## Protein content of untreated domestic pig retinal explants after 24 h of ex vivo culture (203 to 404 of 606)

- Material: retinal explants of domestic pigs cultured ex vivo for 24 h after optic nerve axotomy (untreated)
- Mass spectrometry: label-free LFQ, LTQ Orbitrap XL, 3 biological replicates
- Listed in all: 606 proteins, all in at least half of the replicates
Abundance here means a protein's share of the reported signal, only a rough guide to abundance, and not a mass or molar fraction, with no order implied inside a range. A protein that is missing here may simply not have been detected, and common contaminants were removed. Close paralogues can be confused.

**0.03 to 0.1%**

| Gene | Name | Organism |
| --- | --- | --- |
| AK1 | Adenylate kinase isoenzyme 1 | Sus scrofa |
| AKR1A1 | Aldo-keto reductase family 1 member A1 | Sus scrofa |
| AMPH | Amphiphysin | Homo sapiens |
| ANP32E | Acidic leucine-rich nuclear phosphoprotein 32 family member E | Homo sapiens |
| AP1B1 | AP-1 complex subunit beta-1 | Homo sapiens |
| AP2A1 | AP-2 complex subunit alpha-1 | Homo sapiens |
| ARHGDIA | Rho GDP-dissociation inhibitor 1 | Homo sapiens |
| ARL3 | ADP-ribosylation factor-like protein 3 | Sus scrofa |
| ARL6IP5 | PRA1 family protein 3 | Sus scrofa |
| ATP2B1 | Plasma membrane calcium-transporting ATPase 1 | Sus scrofa |
| ATP5F1C | ATP synthase F(1) complex subunit gamma, mitochondrial | Homo sapiens |
| ATP5MF | ATP synthase F(0) complex subunit f, mitochondrial | Sus scrofa |
| ATP5PF | ATP synthase peripheral stalk subunit F6, mitochondrial | Sus scrofa |
| ATP6V0A1 | V-type proton ATPase 116 kDa subunit a 1 | Homo sapiens |
| ATP6V1C1 | V-type proton ATPase subunit C 1 | Homo sapiens |
| BUB3 | Mitotic checkpoint protein BUB3 | Homo sapiens |
| CADPS | Calcium-dependent secretion activator 1 | Homo sapiens |
| CALU | Calumenin | Homo sapiens |
| CAMK2D | Calcium/calmodulin-dependent protein kinase type II subunit delta | Sus scrofa |
| CAND1 | Cullin-associated NEDD8-dissociated protein 1 | Homo sapiens |
| CAPZA2 | F-actin-capping protein subunit alpha-2 | Sus scrofa |
| CCT3 | T-complex protein 1 subunit gamma | Homo sapiens |
| CCT4 | T-complex protein 1 subunit delta | Homo sapiens |
| CLTB | Clathrin light chain B | Homo sapiens |
| COMT | Catechol O-methyltransferase | Sus scrofa |
| COX5B | Cytochrome c oxidase subunit 5B, mitochondrial | Sus scrofa |
| CRYZ | Quinone oxidoreductase | Sus scrofa |
| CSNK2A1/CSNK2A3 | Casein kinase II subunit alpha | Homo sapiens |
| CSRP1 | Cysteine and glycine-rich protein 1 | Homo sapiens |
| CSTB | Cystatin-B | Sus scrofa |
| CYB5A | Cytochrome b5 | Sus scrofa |
| CYB5R3 | NADH-cytochrome b5 reductase 3 | Sus scrofa |
| DCTN2 | Dynactin subunit 2 | Homo sapiens |
| DDX39B | Spliceosome RNA helicase DDX39B | Sus scrofa |
| DLD | Dihydrolipoyl dehydrogenase, mitochondrial | Sus scrofa |
| DLST | Dihydrolipoyllysine-residue succinyltransferase component of 2-oxoglutarate dehydrogenase complex, mitochondrial | Sus scrofa |
| DNM1 | Dynamin-1 | Homo sapiens |
| DPYSL3 | Dihydropyrimidinase-related protein 3 | Homo sapiens |
| DYNC1H1 | Cytoplasmic dynein 1 heavy chain 1 | Homo sapiens |
| DYNLL2/DYNLL1 | Dynein light chain 2, cytoplasmic | Homo sapiens |
| EEF1A2 | Elongation factor 1-alpha 2 | Homo sapiens |
| EEF1G | Elongation factor 1-gamma | Sus scrofa |
| EEF2 | Elongation factor 2 | Homo sapiens |
| EIF4A2/EIF4A1 | Eukaryotic initiation factor 4A-II | Homo sapiens |
| ERH | Enhancer of rudimentary homolog | Homo sapiens |
| ESD | S-formylglutathione hydrolase | Sus scrofa |
| ETFA | Electron transfer flavoprotein subunit alpha, mitochondrial | Homo sapiens |
| ETFB | Electron transfer flavoprotein subunit beta | Sus scrofa |
| FKBP4 | Peptidyl-prolyl cis-trans isomerase FKBP4 | Homo sapiens |
| FSCN1 | Fascin | Homo sapiens |
| GDI2 | Rab GDP dissociation inhibitor beta | Sus scrofa |
| GLS | Glutaminase kidney isoform, mitochondrial | Homo sapiens |
| GNAI2 | Guanine nucleotide-binding protein G(i) subunit alpha-2 | Homo sapiens |
| GNB2 | Guanine nucleotide-binding protein G(I)/G(S)/G(T) subunit beta-2 | Homo sapiens |
| GSN | Gelsolin | Sus scrofa |
| GYG1 | Glycogenin-1 | Homo sapiens |
| H1-10 | Histone H1.10 | Homo sapiens |
| HDGFL3 | Hepatoma-derived growth factor-related protein 3 | Homo sapiens |
| HNRNPA1/HNRNPA1L2 | Heterogeneous nuclear ribonucleoprotein A1 | Homo sapiens |
| HNRNPA3 | Heterogeneous nuclear ribonucleoprotein A3 | Homo sapiens |
| HNRNPL | Heterogeneous nuclear ribonucleoprotein L | Homo sapiens |
| HNRNPM | Heterogeneous nuclear ribonucleoprotein M | Homo sapiens |
| HSPA4 | Heat shock 70 kDa protein 4 | Homo sapiens |
| HSPA9 | Stress-70 protein, mitochondrial | Homo sapiens |
| HSPB1 | Heat shock protein beta-1 | Sus scrofa |
| IDH2 | Isocitrate dehydrogenase [NADP], mitochondrial | Sus scrofa |
| IDH3B | Isocitrate dehydrogenase [NAD] subunit beta, mitochondrial | Homo sapiens |
| KHSRP | Far upstream element-binding protein 2 | Homo sapiens |
| LASP1 | LIM and SH3 domain protein 1 | Homo sapiens |
| LSAMP | Limbic system-associated membrane protein | Homo sapiens |
| MAP4 | Microtubule-associated protein 4 | Homo sapiens |
| MAPT | Microtubule-associated protein tau | Homo sapiens |
| MATR3 | Matrin-3 | Homo sapiens |
| MIF | Macrophage migration inhibitory factor | Sus scrofa |
| MT-CO2 | Cytochrome c oxidase subunit 2 | Sus scrofa |
| MTPN | Myotrophin | Homo sapiens |
| MYL6 | Myosin light polypeptide 6 | Sus scrofa |
| MYO6 | Unconventional myosin-VI | Sus scrofa |
| NACA | Nascent polypeptide-associated complex subunit alpha, muscle-specific form | Homo sapiens |
| NCL | Nucleolin | Homo sapiens |
| NDUFS1 | NADH-ubiquinone oxidoreductase 75 kDa subunit, mitochondrial | Homo sapiens |
| NDUFV1 | NADH dehydrogenase [ubiquinone] flavoprotein 1, mitochondrial | Homo sapiens |
| NDUFV2 | NADH dehydrogenase [ubiquinone] flavoprotein 2, mitochondrial | Homo sapiens |
| NEFL | Neurofilament light polypeptide | Sus scrofa |
| NEFL | Neurofilament light polypeptide | Homo sapiens |
| NIT2 | Omega-amidase NIT2 | Homo sapiens |
| NME2 | Nucleoside diphosphate kinase B | Sus scrofa |
| NSF | Vesicle-fusing ATPase | Homo sapiens |
| P4HB | Protein disulfide-isomerase | Homo sapiens |
| PCMT1 | Protein-L-isoaspartate(D-aspartate) O-methyltransferase | Sus scrofa |
| PDHB | Pyruvate dehydrogenase E1 component subunit beta, mitochondrial | Homo sapiens |
| PDXK | Pyridoxal kinase | Sus scrofa |
| PFKL | ATP-dependent 6-phosphofructokinase, liver type | Homo sapiens |
| PFN2 | Profilin-2 | Homo sapiens |
| PGD | 6-phosphogluconate dehydrogenase, decarboxylating | Homo sapiens |
| PGD | 6-phosphogluconate dehydrogenase, decarboxylating | Sus scrofa |
| PHB2 | Prohibitin-2 | Homo sapiens |
| PHGDH | D-3-phosphoglycerate dehydrogenase | Sus scrofa |
| PON2 | Serum paraoxonase/arylesterase 2 | Homo sapiens |
| PPP1CC/PPP1CA | Serine/threonine-protein phosphatase PP1-gamma catalytic subunit | Homo sapiens |
| PPP2CA | Serine/threonine-protein phosphatase 2A catalytic subunit alpha isoform | Sus scrofa |
| PRKACA | cAMP-dependent protein kinase catalytic subunit alpha | Sus scrofa |
| PRKAR2A | cAMP-dependent protein kinase type II-alpha regulatory subunit | Homo sapiens |
| PSMA2 | Proteasome subunit alpha type-2 | Homo sapiens |
| PSMA7/PSMA8 | Proteasome subunit alpha type-7 | Homo sapiens |
| PSMB3 | Proteasome subunit beta type-3 | Homo sapiens |
| PYGL | Glycogen phosphorylase, liver form | Homo sapiens |
| RAB11B/RAB11A | Ras-related protein Rab-11B | Sus scrofa |
| RAB5B | Ras-related protein Rab-5B | Homo sapiens |
| RACK1 | Small ribosomal subunit protein RACK1 | Sus scrofa |
| RPL12 | Large ribosomal subunit protein uL11 | Homo sapiens |
| RPL30 | Large ribosomal subunit protein eL30 | Homo sapiens |
| RPL4 | Large ribosomal subunit protein uL4 | Homo sapiens |
| RPLP2 | Large ribosomal subunit protein P2 | Homo sapiens |
| RPS20 | Small ribosomal subunit protein uS10 | Sus scrofa |
| RPSA | Small ribosomal subunit protein uS2 | Sus scrofa |
| SELENBP1 | Methanethiol oxidase | Homo sapiens |
| SEPTIN2 | Septin-2 | Homo sapiens |
| SEPTIN7 | Septin-7 | Homo sapiens |
| SERPINH1 | Serpin H1 | Homo sapiens |
| SFPQ | Splicing factor, proline- and glutamine-rich | Homo sapiens |
| SKP1 | S-phase kinase-associated protein 1 | Homo sapiens |
| SLC12A5 | Solute carrier family 12 member 5 | Homo sapiens |
| SLC25A3 | Solute carrier family 25 member 3 | Homo sapiens |
| SLC25A5 | ADP/ATP translocase 2 | Homo sapiens |
| SNAP25 | Synaptosomal-associated protein 25 | Homo sapiens |
| SNAP91 | Clathrin coat assembly protein AP180 | Homo sapiens |
| SQOR | Sulfide:quinone oxidoreductase, mitochondrial | Homo sapiens |
| SRSF2 | Serine/arginine-rich splicing factor 2 | Sus scrofa |
| ST13/ST13P4/ST13P5 | Hsc70-interacting protein | Homo sapiens |
| STIP1 | Stress-induced-phosphoprotein 1 | Homo sapiens |
| STX3 | Syntaxin-3 | Homo sapiens |
| SUCLA2 | Succinate--CoA ligase [ADP-forming] subunit beta, mitochondrial | Sus scrofa |
| SYN1 | Synapsin-1 | Homo sapiens |
| TCP1 | T-complex protein 1 subunit alpha | Homo sapiens |
| TF | Serotransferrin | Sus scrofa |
| TF | Serotransferrin | Homo sapiens |
| TKFC | Triokinase/FMN cyclase | Sus scrofa |
| TMPO | Lamina-associated polypeptide 2, isoforms beta/gamma | Homo sapiens |
| TPM4 | Tropomyosin alpha-4 chain | Sus scrofa |
| TUBA4A | Tubulin alpha-4A chain | Homo sapiens |
| TUBB4A | Tubulin beta-4A chain | Homo sapiens |
| UBE2V1 | Ubiquitin-conjugating enzyme E2 variant 1 | Homo sapiens |
| UQCRC1 | Cytochrome b-c1 complex subunit 1, mitochondrial | Homo sapiens |
| VPS26B | Vacuolar protein sorting-associated protein 26B | Homo sapiens |
| VPS35 | Vacuolar protein sorting-associated protein 35 | Homo sapiens |
| WDR1 | WD repeat-containing protein 1 | Homo sapiens |
| YBX1 | Y-box-binding protein 1 | Homo sapiens |

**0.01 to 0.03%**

| Gene name | Description | Matched species |
| --- | --- | --- |
| ACTR1B | Beta-centractin | Homo sapiens |
| AHCYL2/AHCYL1 | Adenosylhomocysteinase 3 | Homo sapiens |
| ALDH7A1 | Alpha-aminoadipic semialdehyde dehydrogenase | Homo sapiens |
| ALDH9A1 | 4-trimethylaminobutyraldehyde dehydrogenase | Sus scrofa |
| ANXA2 | Annexin A2 | Sus scrofa |
| CA3 | Carbonic anhydrase 3 | Sus scrofa |
| CIRBP | Cold-inducible RNA-binding protein | Homo sapiens |
| DDB1 | DNA damage-binding protein 1 | Homo sapiens |
| DHDH | Trans-1,2-dihydrobenzene-1,2-diol dehydrogenase | Sus scrofa |
| DHX9 | ATP-dependent RNA helicase A | Homo sapiens |
| DLAT | Dihydrolipoyllysine-residue acetyltransferase component of pyruvate dehydrogenase complex, mitochondrial | Homo sapiens |
| DSTN | Destrin | Sus scrofa |
| EPB41L3 | Band 4.1-like protein 3 | Homo sapiens |
| EWSR1 | RNA-binding protein EWS | Homo sapiens |
| FAM169A | Soluble lamin-associated protein of 75 kDa | Homo sapiens |
| GMFB | Glia maturation factor beta | Homo sapiens |
| GSTM4/GSTM1/GSTM5/… | Glutathione S-transferase Mu 4 | Homo sapiens |
| HINT1 | Adenosine 5'-monophosphoramidase HINT1 | Homo sapiens |
| HSPA4L | Heat shock 70 kDa protein 4L | Homo sapiens |
| ILF3 | Interleukin enhancer-binding factor 3 | Homo sapiens |
| MAPK1 | Mitogen-activated protein kinase 1 | Homo sapiens |
| ME1 | NADP-dependent malic enzyme | Sus scrofa |
| MYH10 | Myosin-10 | Homo sapiens |
| NAPA | Alpha-soluble NSF attachment protein | Homo sapiens |
| NPEPPS | Puromycin-sensitive aminopeptidase | Homo sapiens |
| OTUB1 | Ubiquitin thioesterase OTUB1 | Homo sapiens |
| PAFAH1B1 | Platelet-activating factor acetylhydrolase IB subunit alpha | Sus scrofa |
| PCBP3 | Poly(rC)-binding protein 3 | Homo sapiens |
| PDE6D | Retinal rod rhodopsin-sensitive cGMP 3',5'-cyclic phosphodiesterase subunit delta | Homo sapiens |
| PDHA1 | Pyruvate dehydrogenase E1 component subunit alpha, somatic form, mitochondrial | Sus scrofa |
| PDIA6 | Protein disulfide-isomerase A6 | Homo sapiens |
| PPIB | Peptidyl-prolyl cis-trans isomerase B | Homo sapiens |
| PRPS1 | Ribose-phosphate pyrophosphokinase 1 | Homo sapiens |
| PSMA6 | Proteasome subunit alpha type-6 | Homo sapiens |
| PTGDS | Prostaglandin-H2 D-isomerase | Sus scrofa |
| RAB10 | Ras-related protein Rab-10 | Homo sapiens |
| RAB1A | Ras-related protein Rab-1A | Sus scrofa |
| RAB2A/RAB2B | Ras-related protein Rab-2A | Homo sapiens |
| RNH1 | Ribonuclease inhibitor | Sus scrofa |
| RPL11 | Large ribosomal subunit protein uL5 | Sus scrofa |
| RPL18 | Large ribosomal subunit protein eL18 | Sus scrofa |
| RPL5 | Large ribosomal subunit protein uL18 | Sus scrofa |
| RPL7A | Large ribosomal subunit protein eL8 | Sus scrofa |
| RPLP0 | Large ribosomal subunit protein uL10 | Sus scrofa |
| RPS8 | Small ribosomal subunit protein eS8 | Homo sapiens |
| RTCB | RNA-splicing ligase RtcB homolog | Sus scrofa |
| SEC22B | Vesicle-trafficking protein SEC22b | Homo sapiens |
| SLC25A12 | Electrogenic aspartate/glutamate antiporter SLC25A12, mitochondrial | Homo sapiens |
| SUB1 | Activated RNA polymerase II transcriptional coactivator p15 | Homo sapiens |
| TAGLN3 | Transgelin-3 | Homo sapiens |
| TUBB8 | Tubulin beta-8 chain | Homo sapiens |
| TXN2 | Thioredoxin, mitochondrial | Homo sapiens |
| U2AF1 | Splicing factor U2AF 35 kDa subunit | Homo sapiens |
| UNC119 | Protein unc-119 homolog A | Homo sapiens |